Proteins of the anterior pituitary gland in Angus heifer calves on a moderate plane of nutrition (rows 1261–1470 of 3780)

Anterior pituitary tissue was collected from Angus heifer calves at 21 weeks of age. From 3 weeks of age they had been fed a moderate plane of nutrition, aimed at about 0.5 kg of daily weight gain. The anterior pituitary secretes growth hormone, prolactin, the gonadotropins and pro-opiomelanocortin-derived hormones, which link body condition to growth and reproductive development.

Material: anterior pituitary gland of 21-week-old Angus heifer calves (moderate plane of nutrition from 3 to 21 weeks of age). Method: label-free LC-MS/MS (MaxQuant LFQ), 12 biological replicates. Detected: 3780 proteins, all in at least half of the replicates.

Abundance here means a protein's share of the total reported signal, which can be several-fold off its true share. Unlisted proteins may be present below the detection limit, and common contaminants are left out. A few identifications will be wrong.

ABAT (4-aminobutyrate aminotransferase) [F1MFB7]: 120 ppm; ATP6V1G1 (V-type proton ATPase subunit G 1) [P79251]: 120 ppm; FAM169A (Uncharacterized protein) [F1N5F9]: 120 ppm; LETM1 (Mitochondrial proton/calcium exchanger protein) [Q0VCA3]: 120 ppm; SPARCL1 (SPARC-like 1 (Hevin)) [Q3SYW7]: 120 ppm; TUBA4A (Tubulin alpha-4A chain) [P81948]: 120 ppm; GNG12 (Guanine nucleotide-binding protein G(I)/G(S)/G(O) subunit gamma-12) [Q28024]: 120 ppm; NDUFAB1 (Acyl carrier protein, mitochondrial) [P52505]: 120 ppm; RPL38 (Large ribosomal subunit protein eL38) [Q32PB9]: 110 ppm; TMED9 (Transmembrane emp24 domain-containing protein 9) [Q3T133]: 110 ppm; RALA (V-ral simian leukemia viral oncogene homolog A (Ras related)) [Q3ZCK2]: 110 ppm; SEPHS1 (Selenide, water dikinase 1) [Q0VC82]: 110 ppm; VWA1 (von Willebrand factor A domain-containing protein 1) [A6QLN9]: 110 ppm; EIF3H (Eukaryotic translation initiation factor 3 subunit H) [Q56JZ5]: 110 ppm; DDAH2 (Putative hydrolase DDAH2) [Q3SX44]: 110 ppm; CLIC4 (Chloride intracellular channel protein 4) [Q9XSA7]: 110 ppm; ENAH (Uncharacterized protein) [F1N214]: 110 ppm; NDUFS5 (NADH dehydrogenase [ubiquinone] iron-sulfur protein 5) [Q02379]: 110 ppm; LOC101904481 (Uncharacterized protein) [F1MV90]: 110 ppm; SYNCRIP (Uncharacterized protein) [F1MCT8]: 110 ppm; CDC5L (Cell division cycle 5-like protein) [Q2KJC1]: 110 ppm; SNRPD1 (Small nuclear ribonucleoprotein Sm D1) [Q3ZC10]: 110 ppm; NPNT (Uncharacterized protein) [E1BBK6]: 110 ppm.
CASK (CASK protein) [A5D7B9]: 110 ppm; ESYT2 (Uncharacterized protein) [F1MN29]: 110 ppm; ATP6V1C1 (V-type proton ATPase subunit C 1) [P21282]: 110 ppm; SNU13 (NHP2-like protein 1) [Q3B8S0]: 110 ppm; UNC84B (UNC84B protein) [A6QLV1]: 110 ppm; AHSA1 (AHA1, activator of heat shock 90kDa protein ATPase homolog 1 (Yeast)) [Q3T0G3]: 110 ppm; ATP5ME (ATP synthase F(0) complex subunit e, mitochondrial) [Q00361]: 110 ppm; COPS6 (COP9 signalosome complex subunit 6) [A6QQ21]: 110 ppm; DCPS (m7GpppX diphosphatase) [Q8MJJ7]: 110 ppm; PACSIN2 (Protein kinase C and casein kinase substrate in neurons 2) [Q1RMR9]: 110 ppm; FMR1 (Uncharacterized protein) [F1MXQ7]: 110 ppm; HCFC1 (Uncharacterized protein) [E1BGF3]: 110 ppm; GNPDA2 (Glucosamine-6-phosphate deaminase 2) [Q17QL1]: 110 ppm; SEC23A (Protein transport protein Sec23A) [A2VDL8]: 110 ppm; API5 (Uncharacterized protein) [E1BEI0]: 110 ppm; MGC139254 (MGC139254 protein) [A5D7E1]: 110 ppm; SCP2 (Sterol carrier protein 2) [P07857]: 110 ppm; ACSL3 (Uncharacterized protein) [F1MEX9]: 110 ppm; LOC516355 (Luc7-like protein) [F1MYQ8]: 110 ppm; B4GAT1 (Beta-1,4-glucuronyltransferase 1) [Q5EA01]: 110 ppm; PTPN23 (Uncharacterized protein) [E1BIU7]: 110 ppm; CISD2 (CDGSH iron-sulfur domain-containing protein 2) [Q05B71]: 110 ppm; SMARCC2 (Uncharacterized protein) [F1N4N6]: 110 ppm.
ADSL (Adenylosuccinate lyase) [A3KN12]: 110 ppm; RAB3GAP2 (Uncharacterized protein) [G5E601]: 110 ppm; ZNF326 (DBIRD complex subunit ZNF326) [F1MJM0]: 110 ppm; HIST2H2AB (Histone H2A) [E1BH22]: 110 ppm; PPME1 (Protein phosphatase methylesterase 1) [Q58DN4]: 110 ppm; NUDT14 (Uridine diphosphate glucose pyrophosphatase NUDT14) [Q05B60]: 110 ppm; CYC1 (Cytochrome c1, heme protein, mitochondrial) [P00125]: 110 ppm; CYFIP1 (Cytoplasmic FMR1-interacting protein 1) [E1BN47]: 110 ppm; ITIH2 (Inter-alpha-trypsin inhibitor heavy chain H2) [F1MNW4]: 110 ppm; PYGL (Glycogen phosphorylase, liver form) [Q0VCM4]: 110 ppm; KIF1A (Uncharacterized protein) [F1MLY0]: 110 ppm; LRRC47 (LRRC47 protein) [A6QR01]: 110 ppm; MMUT (Methylmalonyl-CoA mutase, mitochondrial) [Q9GK13]: 110 ppm; PPP1R7 (Protein phosphatase 1 regulatory subunit 7) [Q3T0W4]: 110 ppm; NIPSNAP1 (Uncharacterized protein) [F1MSQ7]: 110 ppm; SYT5 (SYT5 protein) [A4IFJ2]: 110 ppm; THYN1 (Thymocyte nuclear protein 1) [Q0VC96]: 110 ppm; LGALS1 (Galectin-1) [P11116]: 110 ppm; GCLC (Glutamate-cysteine ligase catalytic subunit) [Q32S38]: 110 ppm; IMPA1 (Inositol monophosphatase 1) [P20456]: 110 ppm; RSU1 (Ras suppressor protein 1) [Q5E9C0]: 100 ppm; UBE2M (NEDD8-conjugating enzyme Ubc12) [A3KN22]: 100 ppm; ANP32B (Acidic leucine-rich nuclear phosphoprotein 32 family member B) [Q3SZC6]: 100 ppm.
CPSF6 (Cleavage and polyadenylation specificity factor subunit 6) [Q0P5D2]: 100 ppm; SAFB2 (Uncharacterized protein) [E1BDE7]: 100 ppm; RPL37A (Large ribosomal subunit protein eL43) [Q3MIC0]: 100 ppm; EIF5B (Uncharacterized protein) [F1N6Y7]: 100 ppm; PEA15 (Phosphoprotein enriched in astrocytes 15) [Q0VCY8]: 100 ppm; CAB39 (Calcium-binding protein 39) [Q29RI6]: 100 ppm; SEPTIN6 (Septin-6) [Q3SZN0]: 100 ppm; HNRNPUL1 (HNRNPUL1 protein) [A4FUC2]: 100 ppm; LPP (Uncharacterized protein) [E1BMD6]: 100 ppm; CPNE3 (CPNE3 protein) [A5PJY9]: 100 ppm; TIMP2 (Metalloproteinase inhibitor 2) [P16368]: 100 ppm; CAPZA1 (F-actin-capping protein subunit alpha-1) [A4FUA8]: 100 ppm; HID1 (Uncharacterized protein) [F6QK33]: 100 ppm; CYB5A (Cytochrome b5) [P00171]: 100 ppm; RAB1A (RAB1A, member RAS oncogene family) [A1L528]: 100 ppm; ACTR1B (Beta-centractin) [A4IFE3]: 100 ppm; TBCA (Tubulin-specific chaperone A) [P48427]: 100 ppm; DDAH1 (N(G),N(G)-dimethylarginine dimethylaminohydrolase 1) [P56965]: 100 ppm; MAP1LC3B (Microtubule-associated protein 1 light chain 3 beta) [O41515]: 100 ppm; G3BP2 (GTPase activating protein (SH3 domain) binding protein 2) [Q2KJ17]: 100 ppm; SHMT2 (Serine hydroxymethyltransferase, mitochondrial) [Q3SZ20]: 100 ppm; SMS (Spermine synthase) [Q3SZA5]: 100 ppm; YKT6 (Synaptobrevin homolog YKT6) [Q3T000]: 100 ppm.
MAP2 (Microtubule-associated protein) [F1MEW3]: 100 ppm; CAST (Calpastatin) [P20811]: 100 ppm; APEH (Acylamino-acid-releasing enzyme) [P80227]: 100 ppm; GLRX3 (Glutaredoxin-3) [Q58DA7]: 100 ppm; HMGB2 (High mobility group protein B2) [P40673]: 100 ppm; CYB5D2 (Uncharacterized protein) [E1BLU0]: 100 ppm; MTDH (Metadherin) [Q24JZ4]: 100 ppm; FDPS (Farnesyl pyrophosphate synthase) [Q8WMY2]: 100 ppm; SERPING1 (Uncharacterized protein) [E1BMJ0]: 100 ppm; SOD1 (Superoxide dismutase [Cu-Zn]) [P00442]: 99 ppm; RAVER1 (RAVER1 protein) [A4FUZ2]: 99 ppm; TIMP1 (Metalloproteinase inhibitor 1) [P20414]: 99 ppm; LAMTOR3 (Ragulator complex protein LAMTOR3) [Q17QQ1]: 99 ppm; ELOC (Elongin-C) [Q2KII4]: 99 ppm; SNTB1 (Uncharacterized protein) [F1MDV3]: 99 ppm; FKBP5 (Peptidylprolyl isomerase) [G3MXV0]: 99 ppm; CDC42BPB (Uncharacterized protein) [E1BP72]: 99 ppm; SSRP1 (FACT complex subunit SSRP1) [F6QYV9]: 99 ppm; SF3A3 (Splicing factor 3a, subunit 3) [Q3SWY7]: 99 ppm; MIA3 (Transport and Golgi organization protein 1 homolog) [Q0VC16]: 99 ppm; MPP2 (Uncharacterized protein) [E1BL68]: 98 ppm; G3MZD8 (Uncharacterized protein): 98 ppm; G3N3P6 (Cystatin): 98 ppm.
SCGN (Secretagogin) [A5PJN0]: 98 ppm; LOC789567 (LOC789567 protein) [A6H7H3]: 98 ppm; FAM120A (Constitutive coactivator of PPAR-gamma-like protein 1) [A6H7H1]: 98 ppm; EIF2S2 (Eukaryotic translation initiation factor 2 subunit 2) [Q5E9D0]: 98 ppm; EML2 (Uncharacterized protein) [E1BB08]: 98 ppm; PLAA (PLAA protein) [A7Z055]: 98 ppm; SSR1 (Translocon-associated protein subunit alpha) [A6QLP7]: 98 ppm; UBA5 (Ubiquitin-like modifier-activating enzyme 5) [A7MAZ3]: 97 ppm; CALU (Calumenin) [Q3T0K1]: 97 ppm; CRK (Uncharacterized protein) [E1BQ32]: 97 ppm; ANP32A (Acidic leucine-rich nuclear phosphoprotein 32 family member A) [P51122]: 97 ppm; PPP1R2 (Protein phosphatase inhibitor 2) [Q3SZX2]: 96 ppm; UBAP2L (UBAP2L protein) [A6QLT5]: 96 ppm; ZNF512 (Zinc finger protein 512) [A4FV61]: 96 ppm; PRKCA (Protein kinase C alpha type) [P04409]: 96 ppm; PMM2 (Phosphomannomutase 2) [Q3SZJ9]: 95 ppm; SAMM50 (Sorting and assembly machinery component 50 homolog) [Q2HJ55]: 95 ppm; DNAJA2 (DnaJ homolog subfamily A member 2) [Q2HJ94]: 95 ppm; NUP155 (Uncharacterized protein) [F1MNT1]: 95 ppm; HN1L (Hematological and neurological expressed 1-like) [Q05B85]: 95 ppm; RTN4 (Reticulon) [F1N405]: 95 ppm; UFM1 (Ubiquitin-fold modifier 1) [Q2KJG2]: 95 ppm; TINAGL1 (Uncharacterized protein) [E1B9H1]: 95 ppm.
ABCE1 (ABCE1 protein) [A4IFE6]: 94 ppm; CETN2 (Centrin-2) [Q2TBN3]: 94 ppm; NHERF1 (Na(+)/H(+) exchange regulatory cofactor NHE-RF1) [Q3SZK8]: 94 ppm; SEPTIN8 (Septin-8) [Q0VCP4]: 94 ppm; Ociad1 (OCIA domain-containing protein 1) [Q5E948]: 94 ppm; LAMP2 (Lysosomal-associated membrane protein 2) [Q3SZJ7]: 94 ppm; ISOC1 (Isochorismatase domain-containing protein 1) [A6QLY4]: 94 ppm; CSDE1 (Uncharacterized protein) [F1MS94]: 94 ppm; TCOF1 (Uncharacterized protein) [E1BHU1]: 94 ppm; GNG2 (Guanine nucleotide-binding protein G(I)/G(S)/G(O) subunit gamma-2) [P63212]: 94 ppm; DDX46 (Uncharacterized protein) [F1MX40]: 94 ppm; EEFSEC (EEFSEC protein) [A3KN48]: 93 ppm; KLC2 (Kinesin light chain 2) [Q08DH4]: 93 ppm; TNXB (Uncharacterized protein) [F1MPK6]: 93 ppm; ACOT7 (Uncharacterized protein) [F6Q5U0]: 93 ppm; RBBP7 (Histone-binding protein RBBP7) [Q3SWX8]: 93 ppm; LSM14A (Protein LSM14 homolog A) [Q3MHF8]: 93 ppm; CORO1B (Coronin) [H7BWW0]: 93 ppm; PPP1R9A (Uncharacterized protein) [E1BC67]: 92 ppm; F1MQL2 (Ankyrin 2): 92 ppm; LHPP (Phospholysine phosphohistidine inorganic pyrophosphate phosphatase) [Q0VD18]: 92 ppm; PRORSD1 (Prolyl-tRNA synthetase associated domain-containing protein 1) [A1A4Q2]: 92 ppm; PPP5C (Serine/threonine-protein phosphatase) [F1N719]: 92 ppm.
IGF2R (Cation-independent mannose-6-phosphate receptor) [P08169]: 92 ppm; SBDS (Ribosome maturation protein SBDS) [Q3SWZ6]: 91 ppm; NEFL (Neurofilament light polypeptide) [P02548]: 91 ppm; HDAC2 (Histone deacetylase) [F1MFZ7]: 91 ppm; NT5E (5'-nucleotidase) [Q05927]: 91 ppm; ACAT2 (Acetyl-Coenzyme A acetyltransferase 2) [Q17QI3]: 91 ppm; CIP29 (Cytokine induced protein 29 kDa) [Q2TBX1]: 91 ppm; CD151 (CD151 antigen) [Q3ZBH3]: 91 ppm; ARL1 (ADP-ribosylation factor-like protein 1) [Q2YDM1]: 90 ppm; CAPRIN1 (Caprin-1) [Q1LZB6]: 90 ppm; SQRDL (Sulfide:quinone oxidoreductase, mitochondrial) [F1MKF8]: 90 ppm; CSNK2B (Casein kinase II subunit beta) [P67868]: 90 ppm; TGFBR3 (Uncharacterized protein) [E1B9H5]: 90 ppm; ASL (Argininosuccinate lyase) [Q3SZJ0]: 90 ppm; UBTF (Uncharacterized protein) [F1MCZ7]: 90 ppm; SERPINF1 (Pigment epithelium-derived factor) [Q95121]: 90 ppm; DGUOK (Deoxyguanosine kinase) [Q2KIN2]: 90 ppm; GAA (Lysosomal alpha-glucosidase) [Q9MYM4]: 90 ppm; CBX1 (Uncharacterized protein) [G5E6N7]: 90 ppm; FTH1 (Ferritin heavy chain) [O46414]: 89 ppm; SERPINF2 (Alpha-2-antiplasmin) [P28800]: 89 ppm; SULT1A1 (Sulfotransferase 1A1) [P50227]: 89 ppm; EIF3G (Eukaryotic translation initiation factor 3 subunit G) [Q3ZC12]: 89 ppm.
UBQLN2 (Uncharacterized protein) [G5E628]: 89 ppm; NEFM (Neurofilament medium polypeptide) [O77788]: 89 ppm; SCLY (Selenocysteine lyase) [A2VDS1]: 89 ppm; GALM (Galactose mutarotase) [Q5EA79]: 89 ppm; TP53RK (TP53RK protein) [A5PK80]: 89 ppm; PITPNB (Phosphatidylinositol transfer protein beta isoform) [Q9TR36]: 89 ppm; SUOX (Uncharacterized protein) [F6RUR3]: 89 ppm; PREB (Uncharacterized protein) [E1BL12]: 89 ppm; CYRIB (CYFIP-related Rac1 interactor B) [Q2KJI3]: 89 ppm; S100A14 (Protein S100-A14) [Q3MHP3]: 89 ppm; CBX5 (Uncharacterized protein) [F2Z4J7]: 88 ppm; HSPA4L (Uncharacterized protein) [E1BBT9]: 88 ppm; SACM1L (Phosphatidylinositol-3-phosphatase SAC1) [A6QL88]: 88 ppm; EPCAM (Epithelial cell adhesion molecule) [Q3T0L5]: 88 ppm; SNX1 (Sorting nexin-1) [Q05B62]: 88 ppm; LANCL2 (LANCL2 protein) [A6QPG6]: 88 ppm; DTNA (Dystrobrevin) [E1BMA8]: 88 ppm; ARHGDIB (Rho GDP-dissociation inhibitor 2) [Q9TU03]: 88 ppm; ME2 (Malic enzyme) [Q08DM3]: 88 ppm; EDC4 (Uncharacterized protein) [E1BJH1]: 88 ppm; PRKACA (cAMP-dependent protein kinase catalytic subunit alpha) [P00517]: 87 ppm; GLYR1 (Cytokine-like nuclear factor N-PAC) [A4FUF0]: 87 ppm; IGFBP7 (Uncharacterized protein) [F1MPP2]: 87 ppm.
FLII (Uncharacterized protein) [F1N365]: 87 ppm; UAP1L1 (Uncharacterized protein) [G3N337]: 87 ppm; NDUFA12 (NADH dehydrogenase [ubiquinone] 1 alpha subcomplex subunit 12) [O97725]: 87 ppm.